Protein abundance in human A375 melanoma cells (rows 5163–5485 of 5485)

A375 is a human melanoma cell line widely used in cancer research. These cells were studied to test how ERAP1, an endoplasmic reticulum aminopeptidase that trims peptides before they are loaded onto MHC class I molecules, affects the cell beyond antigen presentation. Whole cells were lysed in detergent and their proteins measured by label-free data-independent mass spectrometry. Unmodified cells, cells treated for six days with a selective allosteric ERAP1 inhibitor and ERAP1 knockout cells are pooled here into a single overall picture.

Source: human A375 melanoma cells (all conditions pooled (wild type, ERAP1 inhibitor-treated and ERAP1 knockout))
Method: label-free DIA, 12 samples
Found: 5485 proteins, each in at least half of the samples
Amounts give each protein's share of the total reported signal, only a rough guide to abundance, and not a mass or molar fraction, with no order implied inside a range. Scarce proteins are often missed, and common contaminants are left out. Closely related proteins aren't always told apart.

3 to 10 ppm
ACTR8 [Q9H981]; AIF1L [Q9BQI0]; ALG9 [Q9H6U8]; AP4M1 [O00189]; ARL6IP6 [Q8N6S5]; ARRB2 [P32121]; ATG2A [Q2TAZ0]; BAK1 [Q16611]; C19orf47 [Q8N9M1]; C1orf174 [Q8IYL3]; CCDC134 [Q9H6E4]; CHD3 [Q12873]; CIAO3 [Q9H6Q4]; CLK3 [P49761]; COL4A3 [Q01955]; COX15 [Q7KZN9].
CUEDC2 [Q9H467]; CUL7 [Q14999]; DDX28 [Q9NUL7]; DLG3 [Q92796]; DMAC2L [Q99766]; DYM [Q7RTS9]; ERCC6L [Q2NKX8]; EXOC6B [Q9Y2D4]; EXOG [Q9Y2C4]; FBXO30 [Q8TB52]; GALNT7 [Q86SF2]; GTPBP2 [Q9BX10]; HMGN5 [P82970]; HSD17B8 [Q92506]; IP6K1 [Q92551]; KHNYN [O15037].
KIF5C [O60282]; KRT8 [P05787]; LIN54 [Q6MZP7]; MAGED1 [Q9Y5V3]; MED13 [Q9UHV7]; MFSD3 [Q96ES6]; MYEF2 [Q9P2K5]; NADSYN1 [Q6IA69]; NCAPH2 [Q6IBW4]; NCOA6 [Q14686]; NME6 [O75414]; NOTCH2 [Q04721]; OBSL1 [O75147]; OXNAD1 [Q96HP4]; PACC1 [Q9H813]; PBX2 [P40425].
PEX1 [O43933]; PHLDB2 [Q86SQ0]; PLEKHF2 [Q9H8W4]; POGK [Q9P215]; POLG2 [Q9UHN1]; PPP1R21 [Q6ZMI0]; PPP4R1 [Q8TF05]; PRR3 [P79522]; RABGAP1L [Q5R372]; REEP2 [Q9BRK0]; RP9 [Q8TA86]; RTL8B [Q17RB0]; RUNX1 [Q01196]; SEC14L4 [Q9UDX3]; SEZ6L2 [Q6UXD5]; SLC6A6 [P31641].
SLX9 [Q9NSI2]; SMDT1 [Q9H4I9]; SORBS2 [O94875]; STBD1 [O95210]; TAF1C [Q15572]; TK2 [O00142]; TRMT13 [Q9NUP7]; TSPYL4 [Q9UJ04]; TTC38 [Q5R3I4]; UQCC4 [Q4G0I0]; URM1 [Q9BTM9]; USP22 [Q9UPT9]; USP53 [Q70EK8]; VANGL1 [Q8TAA9]; VPS13A [Q96RL7]; WDR47 [O94967].
ZC3H12D [A2A288]; ZNF532 [Q9HCE3]; ZNFX1 [Q9P2E3].

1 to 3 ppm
A1CF [Q9NQ94]; ACSS1 [Q9NUB1]; ADAM17 [P78536]; AIFM2 [Q9BRQ8]; ALG11 [Q2TAA5]; ALG12 [Q9BV10]; AMDHD2 [Q9Y303]; ANAPC16 [Q96DE5]; AREL1 [O15033]; ARNT [P27540]; ASB6 [Q9NWX5]; ASF1B [Q9NVP2]; ASMTL [O95671]; ATP11A [P98196]; ATRIP [Q8WXE1]; ATRN [O75882].
AUH [Q13825]; AURKB [Q96GD4]; B4GAT1 [O43505]; BAD [Q92934]; BCO2 [Q9BYV7]; BRMS1 [Q9HCU9]; BRMS1L [Q5PSV4]; BST1 [Q10588]; BTRC [Q9Y297]; C1orf198 [Q9H425]; C1orf43 [Q9BWL3]; C9orf72 [Q96LT7]; CACNA2D1 [P54289]; CALCOCO1 [Q9P1Z2]; CASTOR2 [A6NHX0]; CCDC102A [Q96A19].
CCDC127 [Q96BQ5]; CDC34 [P49427]; CDH13 [P55290]; CDK5RAP2 [Q96SN8]; CDYL [Q9Y232]; CHPF2 [Q9P2E5]; CKAP2 [Q8WWK9]; CLEC16A [Q2KHT3]; CRADD [P78560]; CRTC2 [Q53ET0]; CYLD [Q9NQC7]; DCUN1D3 [Q8IWE4]; DDAH2 [O95865]; DNAJC1 [Q96KC8]; DOCK6 [Q96HP0]; DOHH [Q9BU89].
DTX3 [Q8N9I9]; EAPP [Q56P03]; ECD [O95905]; EHHADH [Q08426]; ELF2 [Q15723]; ELMO2 [Q96JJ3]; EXTL2 [Q9UBQ6]; F11R [Q9Y624]; FANCD2 [Q9BXW9]; FBXL12 [Q9NXK8]; FCHO2 [Q0JRZ9]; FKBP7 [Q9Y680]; FLVCR1 [Q9Y5Y0]; FRMD6 [Q96NE9]; GCC1 [Q96CN9]; GIGYF1 [O75420].
GLT8D1 [Q68CQ7]; GM2A [P17900]; GNG2 [P59768]; GPT2 [Q8TD30]; GTPBP3 [Q969Y2]; HAUS5 [O94927]; HERC1 [Q15751]; HOXA5 [P20719]; HOXB9 [P17482]; HPS5 [Q9UPZ3]; HSPA12A [O43301]; HYI [Q5T013]; ICA1 [Q05084]; IFT22 [Q9H7X7]; INO80 [Q9ULG1]; INO80B [Q9C086].
ISCA2 [Q86U28]; ITPR1 [Q14643]; KAT2A [Q92830]; KCTD9 [Q7L273]; KHDRBS3 [O75525]; KIAA0319L [Q8IZA0]; KIF15 [Q9NS87]; KIRREL1 [Q96J84]; LAMB2 [P55268]; LENG9 [Q96B70]; LYSMD1 [Q96S90]; MAFF [Q9ULX9]; MAP3K20 [Q9NYL2]; MAPK6 [Q16659]; MAPKBP1 [O60336]; MAZ [P56270].
METTL15 [A6NJ78]; METTL2A [Q96IZ6]; MFGE8 [Q08431]; MGAT1 [P26572]; MIGA1 [Q8NAN2]; MINK1 [Q8N4C8]; MTM1 [Q13496]; MTMR12 [Q9C0I1]; MYCBP2 [O75592]; NAA30 [Q147X3]; NAV1 [Q8NEY1]; NDRG2 [Q9UN36]; NEFL [P07196]; NGLY1 [Q96IV0]; NKTR [P30414]; NLGN1 [Q8N2Q7].
NSL1 [Q96IY1]; NUBPL [Q8TB37]; ORAI1 [Q96D31]; ORC4 [O43929]; PABIR2 [Q7Z309]; PARP14 [Q460N5]; PARP2 [Q9UGN5]; PDCD2 [Q16342]; PDE4DIP [Q5VU43]; PHKB [Q93100]; PICK1 [Q9NRD5]; PIGO [Q8TEQ8]; PIK3CA [P42336]; PIK3CB [P42338]; PLEKHG4 [Q58EX7]; PNISR [Q8TF01].
POLE [Q07864]; PPP1R13L [Q8WUF5]; PTRH1 [Q86Y79]; PTRHD1 [Q6GMV3]; QRSL1 [Q9H0R6]; R3HDM2 [Q9Y2K5]; RAB11FIP5 [Q9BXF6]; RALBP1 [Q15311]; RALGAPA1 [Q6GYQ0]; RALGPS2 [Q86X27]; RFX3 [P48380]; RGL2 [O15211]; RIC1 [Q4ADV7]; RILPL1 [Q5EBL4]; RIOX1 [Q9H6W3]; RMI2 [Q96E14].
RNF41 [Q9H4P4]; RRAS [P10301]; SEC11C [Q9BY50]; SELENOF [O60613]; SEPSECS [Q9HD40]; SETMAR [Q53H47]; SHCBP1 [Q8NEM2]; SHROOM4 [Q9ULL8]; SIRT2 [Q8IXJ6]; SLC25A35 [Q3KQZ1]; SLC39A1 [Q9NY26]; SLMAP [Q14BN4]; SNX24 [Q9Y343]; SORBS1 [Q9BX66]; SP4 [Q02446]; SPAG1 [Q07617].
SPECC1L [Q69YQ0]; SPG7 [Q9UQ90]; SPHK2 [Q9NRA0]; SPRED2 [Q7Z698]; SQOR [Q9Y6N5]; STON1 [Q9Y6Q2]; SUMF1 [Q8NBK3]; TAB2 [Q9NYJ8]; TADA2B [Q86TJ2]; TAF5L [O75529]; TAOK3 [Q9H2K8]; TARBP1 [Q13395]; TEFM [Q96QE5]; TEPSIN [Q96N21]; THAP12 [O43422]; TLCD1 [Q96CP7].
TMEM101 [Q96IK0]; TMEM168 [Q9H0V1]; TMTC2 [Q8N394]; TOMM5 [Q8N4H5]; TOP3A [Q13472]; TPRKB [Q9Y3C4]; TRAF6 [Q9Y4K3]; TRAPPC10 [P48553]; TRIM21 [P19474]; TRIM27 [P14373]; TRIM47 [Q96LD4]; TRIM62 [Q9BVG3]; TRIO [O75962]; TSC22D2 [O75157]; TSPAN4 [O14817]; TTC13 [Q8NBP0].
TTC17 [Q96AE7]; UBE2B [P63146]; UBE2J1 [Q9Y385]; UNK [Q9C0B0]; USF2 [Q15853]; VARS2 [Q5ST30]; WDR7 [Q9Y4E6]; WNK4 [Q96J92]; ZBTB21 [Q9ULJ3]; ZDHHC5 [Q9C0B5]; ZFP36L2 [P47974]; ZFTRAF1 [P0DTL6]; ZHX3 [Q9H4I2]; ZNF280C [Q8ND82]; ZNF512 [Q96ME7]; ZNF672 [Q499Z4].
ZNF768 [Q9H5H4]; ZNHIT3 [Q15649].

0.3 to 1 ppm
APBB1 [O00213]; ARB2A [Q8WUF8]; ATP11B [Q9Y2G3]; BAG4 [O95429]; CCP110 [O43303]; CRBN [Q96SW2]; FAM133B [Q5BKY9]; FBXO28 [Q9NVF7]; GABRE [P78334]; GSKIP [Q9P0R6].
HAUS2 [Q9NVX0]; MAN2A2 [P49641]; MEX3A [A1L020]; OGFOD2 [Q6N063]; PARP12 [Q9H0J9]; PDK1 [Q15118]; RAB28 [P51157]; RAD51AP1 [Q96B01]; RAPGEF2 [Q9Y4G8]; SETD2 [Q9BYW2].
SOX13 [Q9UN79]; SRXN1 [Q9BYN0]; TAOK2 [Q9UL54]; TEX30 [Q5JUR7]; TRAPPC9 [Q96Q05]; TRPM4 [Q8TD43]; TSPYL2 [Q9H2G4]; UCK1 [Q9HA47]; ZFY [P08048]; ZNF581 [Q9P0T4].